SAUSA300_0980 Putative membrane protein in Staphylococcus aureus [A0A0H2XHX8]

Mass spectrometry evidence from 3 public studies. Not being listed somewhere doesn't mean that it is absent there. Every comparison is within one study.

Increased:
• Staphylococcus aureus USA300 Lac (JE2) cells | 6 µM L15 (5 h) vs DMSO | 1.9× (n=4)
• Staphylococcus aureus USA300 JE2 cultures in BHI broth | cefazolin (16 µg/mL) vs untreated | 1.6× (n=3)
• Staphylococcus aureus JE2 (MRSA) cultures grown on agar | growth in milk vs growth on bovine serum | 2.6× (n=5)

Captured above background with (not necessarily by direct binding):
• Staphylococcus aureus USA300 Lac (JE2) cells, UV-irradiated, biotin-clicked and streptavidin-enriched | 6 µM L15 probe vs DMSO | 2.4× (n=4)